Homo sapiens MPP3 MAGUK p55 subfamily member 3

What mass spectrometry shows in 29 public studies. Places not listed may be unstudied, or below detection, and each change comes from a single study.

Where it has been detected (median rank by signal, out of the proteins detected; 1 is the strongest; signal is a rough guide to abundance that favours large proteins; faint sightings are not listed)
cerebellum: no. 1600 of 3700 (5 studies, 1400 to 2200)
medulloblastoma: no. 2800 of 8200 (1 study)
medulloblastoma tumor: no. 2900 of 8300 (1 study)
iPSC-derived neurons: no. 2800 of 7500 (2 studies, 2500 to 3200)
induced neurons: no. 3100 of 8100 (2 studies, 2700 to 3500)
cortical organoids: no. 2900 of 6100 (1 study)
iPSC-derived cortical neurons: no. 2700 of 4600 (1 study)
prefrontal cortex: no. 3600 of 8500 (1 study)
MAST109 cells: no. 4100 of 8700 (1 study)
iPSC-derived neural cells: no. 4100 of 8300 (1 study)
KCNR cells: no. 4300 of 8700 (1 study)
hippocampal graft (Homo sapiens with Mus musculus): no. 4100 of 7600 (1 study)
SH-SY5Y cells: no. 4300 of 8100 (2 studies)
iPSC-derived dopaminergic neurons: no. 4500 of 8800 (1 study)
SW480 cells: no. 4400 of 6900 (1 study)
iPSC-derived neuronal cells: no. 4700 of 7600 (1 study)
Mast97 cells: no. 5300 of 8700 (1 study)
SW620 cells: no. 4700 of 6800 (1 study)
KM12SM cells: no. 4700 of 6700 (1 study)
white matter: no. 4800 of 6900 (1 study)
D283 Med cells: no. 6200 of 9600 (1 study)

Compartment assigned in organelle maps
plasma membrane: iNeurons

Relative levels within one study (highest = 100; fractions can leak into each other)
breast cancer cell lines 100, endometrium cancer cell lines 97, upper aerodigestive tract cancer cell lines 83, large intestine cancer cell lines 79, down to autonomic ganglia cancer cell lines 16

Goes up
cortical organoids (IDMA medium) vs undifferentiated iPSCs, in 10-week cortical organoids differentiated from human induced pluripotent stem cells vs human induced pluripotent stem cells (UCLiOO017-A-1 line): quantified only in IDMA organoid (n=3)
cortical organoids (BrainPhys medium) vs undifferentiated iPSCs, in 10-week cortical organoids differentiated from human induced pluripotent stem cells vs human induced pluripotent stem cells (UCLiOO017-A-1 line): quantified only in BrainPhys organoid (n=3)
14 days of differentiation (PBS) vs undifferentiated, in human neural stem cells differentiated in culture for 14 days vs human neural stem cells in culture: quantified only in PBS (n=3)
Ngn2-induced neurons (18 days) vs hiPSCs, in human hiPSC-derived Ngn2-induced neurons vs human hiPSCs: 23x (n=2)
day 2 vs day 0 of neuronal differentiation, in H9 human embryonic stem cells differentiating into induced neurons by NGN2 induction: 2.1x (n=2)
day 4 vs day 0 of neuronal differentiation, in H9 human embryonic stem cells differentiating into induced neurons by NGN2 induction: 4.4x (n=2)
day 6 vs day 0 of neuronal differentiation, in H9 human embryonic stem cells differentiating into induced neurons by NGN2 induction: 9.4x (n=2)
day 8 vs day 0 of neuronal differentiation, in H9 human embryonic stem cells differentiating into induced neurons by NGN2 induction: 21x (n=2); this study has 2 more such comparisons
9 days of differentiation vs undifferentiated iPSCs, in human iPSC-derived NGN2-induced glial-free excitatory neurons (igNeurons) differentiated from iPSCs: quantified only in Day 9 (n=3)
day 40 neurons vs undifferentiated iPSCs, in human iPSC-derived NGN2-induced glial-free excitatory neurons (igNeurons) differentiated from iPSCs: quantified only in Day 40 (n=3)
day 7 of neuronal induction vs undifferentiated iPSCs, in human iPSC-derived cells carrying doxycycline-inducible NGN2, cultured feeder-free: quantified only in Day 7 neurons (n=3)
day 14 of neuronal induction vs undifferentiated iPSCs, in human iPSC-derived cells carrying doxycycline-inducible NGN2, cultured feeder-free: quantified only in Day 14 neurons (n=3)
day 7 of neuronal differentiation vs undifferentiated iPSCs, in human KOLF2.1J iPSCs differentiated into neurons in culture: quantified only in day 7 (n=5)
day 10 of neuronal differentiation vs undifferentiated iPSCs, in human KOLF2.1J iPSCs differentiated into neurons in culture: quantified only in day 10 (n=5)
day 14 of neuronal differentiation vs undifferentiated iPSCs, in human KOLF2.1J iPSCs differentiated into neurons in culture: quantified only in day 14 (n=5)
day 21 of neuronal differentiation vs undifferentiated iPSCs, in human KOLF2.1J iPSCs differentiated into neurons in culture: quantified only in day 21 (n=5)
day 28 of neuronal differentiation vs undifferentiated iPSCs, in human KOLF2.1J iPSCs differentiated into neurons in culture: quantified only in day 28 (n=5)
differentiated vs undifferentiated, wild type, in human SH-SY5Y neuroblastoma cells: quantified only in Diff WT (n=3)

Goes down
etoposide-resistant WERI-ETOR vs parental WERI-RB1, in human WERI-RB1 retinoblastoma cells: 2.5x (n=5)